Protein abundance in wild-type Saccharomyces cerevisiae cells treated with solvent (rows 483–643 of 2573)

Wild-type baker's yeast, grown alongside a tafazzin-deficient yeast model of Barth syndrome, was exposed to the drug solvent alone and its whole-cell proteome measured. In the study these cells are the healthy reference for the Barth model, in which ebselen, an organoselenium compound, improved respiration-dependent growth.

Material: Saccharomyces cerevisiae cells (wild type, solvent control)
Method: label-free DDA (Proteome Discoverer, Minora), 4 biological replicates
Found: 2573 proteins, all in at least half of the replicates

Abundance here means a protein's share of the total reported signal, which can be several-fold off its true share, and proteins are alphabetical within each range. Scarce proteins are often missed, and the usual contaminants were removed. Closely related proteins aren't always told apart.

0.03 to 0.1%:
ALD5 Aldehyde dehydrogenase 5, mitochondrial
ALO1 D-arabinono-1,4-lactone oxidase
ARC40 Actin-related protein 2/3 complex subunit 1
ARG1 Argininosuccinate synthase
ARO4 Phospho-2-dehydro-3-deoxyheptonate aldolase, tyrosine-inhibited
ATP12 Protein ATP12, mitochondrial
CCP1 Cytochrome c peroxidase, mitochondrial
CCT3 T-complex protein 1 subunit gamma
CCT5 T-complex protein 1 subunit epsilon
COX13 Cytochrome c oxidase subunit 13, mitochondrial
EDE1 EH domain-containing and endocytosis protein 1
EMI2 Putative glucokinase-2
GUK1 Guanylate kinase
HEF3 Elongation factor 3B
HEM2 Delta-aminolevulinic acid dehydratase
MAK21 Ribosome biogenesis protein MAK21
MDM38 Mitochondrial distribution and morphology protein 38
NEW1 [NU+] prion formation protein 1
NIC96 Nucleoporin NIC96
NPL3 Serine/arginine (SR)-type shuttling mRNA binding protein NPL3
NUP120 Nucleoporin NUP120
ODC1 Mitochondrial 2-oxodicarboxylate carrier 1
PEX11 Peroxisomal membrane protein PMP27
PHB1 Prohibitin-1
PIM1 Lon protease homolog, mitochondrial
PMT1 Dolichyl-phosphate-mannose--protein mannosyltransferase 1
PMT2 Dolichyl-phosphate-mannose--protein mannosyltransferase 2
PRE5 Proteasome subunit alpha type-6
RPB2 DNA-directed RNA polymerase II subunit RPB2
RPL43B Large ribosomal subunit protein eL43B
RPL7A Large ribosomal subunit protein uL30A
RPN3 26S proteasome regulatory subunit RPN3
RPN9 26S proteasome regulatory subunit RPN9
RPS21B Small ribosomal subunit protein eS21B
RSP5 E3 ubiquitin-protein ligase RSP5
SDS22 Protein phosphatase 1 regulatory subunit SDS22
SEC13 Protein transport protein SEC13
SRV2 Adenylyl cyclase-associated protein
THO1 Protein THO1
TIF4631 Eukaryotic initiation factor 4F subunit p150
URA5 Orotate phosphoribosyltransferase 1
YKT6 Synaptobrevin homolog YKT6
YMR196W Uncharacterized protein YMR196W
ZTA1 Probable quinone oxidoreductase

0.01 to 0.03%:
AAP1 Alanine/arginine aminopeptidase
ADE17 Bifunctional purine biosynthesis protein ADE17
AIM17 Probable oxidoreductase AIM17
AMD1 AMP deaminase
APE4 Aspartyl aminopeptidase 4
ARD1 N-terminal acetyltransferase A complex catalytic subunit ARD1
ARP2 Actin-related protein 2
ATG4 Cysteine protease ATG4
ATP20 ATP synthase subunit g, mitochondrial
AYR1 NADPH-dependent 1-acyldihydroxyacetone phosphate reductase
CCT7 T-complex protein 1 subunit eta
CDC12 Cell division control protein 12
CDC28 Cyclin-dependent kinase 1
CDC33 Eukaryotic translation initiation factor 4E
CPR3 Peptidyl-prolyl cis-trans isomerase C, mitochondrial
CRN1 Coronin-like protein
CTR9 RNA polymerase-associated protein CTR9
DBP5 ATP-dependent RNA helicase DBP5
DED1 ATP-dependent RNA helicase DED1
DNM1 Dynamin-related protein DNM1
ERG6 Sterol 24-C-methyltransferase ERG6
ERG9 Squalene synthase ERG9
GAL1 Galactokinase
GCV2 Glycine dehydrogenase (decarboxylating), mitochondrial
GCV3 Glycine cleavage system H protein, mitochondrial
GET3 ATPase GET3
GIM3 Prefoldin subunit 4
GPA2 Guanine nucleotide-binding protein alpha-2 subunit
GPD2 Glycerol-3-phosphate dehydrogenase [NAD(+)] 2, mitochondrial
GPI8 GPI-anchor transamidase
GRE2 NADPH-dependent methylglyoxal reductase GRE2
GSY2 Glycogen [starch] synthase isoform 2
GTT1 Glutathione S-transferase 1
HCH1 Hsp90 co-chaperone HCH1
HCR1 Eukaryotic translation initiation factor 3 subunit J
HMF1 Protein HMF1
HOM3 Aspartokinase
HRI1 Protein HRI1
HSP31 Glutathione-independent glyoxalase HSP31
HSP42 Heat shock protein 42
HYR1 Glutathione peroxidase-like peroxiredoxin HYR1
IDI1 Isopentenyl-diphosphate delta-isomerase
IMD3 Inosine-5'-monophosphate dehydrogenase 3
INO1 Inositol-3-phosphate synthase
LAP2 Leucine aminopeptidase 2
LYS9 Saccharopine dehydrogenase [NADP(+), L-glutamate-forming]
MEF1 Elongation factor G, mitochondrial
MES1 Methionine--tRNA ligase, cytoplasmic
MKT1 Post-transcriptional regulator MKT1
MPP10 U3 small nucleolar RNA-associated protein MPP10
MSF1 Phenylalanine--tRNA ligase, mitochondrial
MTD1 Methylenetetrahydrofolate dehydrogenase [NAD(+)]
MVD1 Diphosphomevalonate decarboxylase
MYO5 Myosin-5
NCL1 Multisite-specific tRNA:(cytosine-C(5))-methyltransferase
NDE2 External NADH-ubiquinone oxidoreductase 2, mitochondrial
NNR2 ATP-dependent (S)-NAD(P)H-hydrate dehydratase
NOP56 Nucleolar protein 56
NPT1 Nicotinate phosphoribosyltransferase
NTF2 Nuclear transport factor 2
NUM1 Nuclear migration protein NUM1
NUP82 Nucleoporin NUP82
OYE2 NADPH dehydrogenase 2
PAA1 Polyamine N-acetyltransferase 1
PCM1 Phosphoacetylglucosamine mutase
PFY1 Profilin
PHO88 SRP-independent targeting protein 3
PMA2 Plasma membrane ATPase 2
PRO2 Gamma-glutamyl phosphate reductase
PRO3 Pyrroline-5-carboxylate reductase
PSE1 Importin subunit beta-3
PUB1 Nuclear and cytoplasmic polyadenylated RNA-binding protein PUB1
RAS2 Ras-like protein 2
RGI2 Respiratory growth induced protein 2
RNA1 Ran GTPase-activating protein 1
RPL17B Large ribosomal subunit protein uL22B
RPL38 Large ribosomal subunit protein eL38
RPL4B Large ribosomal subunit protein uL4B
RPN7 26S proteasome regulatory subunit RPN7
RPS23B Small ribosomal subunit protein uS12B
RPS9B Small ribosomal subunit protein uS4B
RPT1 26S proteasome regulatory subunit 7 homolog
RVB2 RuvB-like protein 2
SBP1 Single-stranded nucleic acid-binding protein
SEC4 Ras-related protein SEC4
SLA2 Protein SLA2
SPE3 Spermidine synthase SPE3
SPS19 Peroxisomal 2,4-dienoyl-CoA reductase SPS19 [(3E)-enoyl-CoA-producing]
SPT16 FACT complex subunit SPT16
STE24 CAAX prenyl protease 1
TCP1 T-complex protein 1 subunit alpha
TDA10 Probable ATP-dependent kinase TDA10
TFS1 Carboxypeptidase Y inhibitor
TIF34 Eukaryotic translation initiation factor 3 subunit I
TOM40 Mitochondrial import receptor subunit TOM40
TPD3 Protein phosphatase PP2A regulatory subunit A
TRP2 Anthranilate synthase component 1
TRP3 Multifunctional tryptophan biosynthesis protein
TRR1 Thioredoxin reductase 1
TUB2 Tubulin beta chain
TUM1 Thiosulfate sulfurtransferase TUM1
UBP6 Ubiquitin carboxyl-terminal hydrolase 6
UBX3 UBX domain-containing protein 3
URA3 Orotidine 5'-phosphate decarboxylase
XRN1 5'-3' exoribonuclease 1
YBR056W Uncharacterized glycosyl hydrolase YBR056W
YER156C MYG1 protein YER156C
YHM2 Citrate/oxoglutarate carrier protein
YJL068C S-formylglutathione hydrolase
YML131W Uncharacterized membrane protein YML131W
YMR027W Damage-control phosphatase YMR027W
YMR090W UPF0659 protein YMR090W
YNL134C Uncharacterized protein YNL134C
YNR021W UPF0674 endoplasmic reticulum membrane protein YNR021W
YOL098C Uncharacterized protein YOL098C
YPR1 Aldehyde reductase YPR1
YPT7 Ypt/Rab-type GTPase YPT7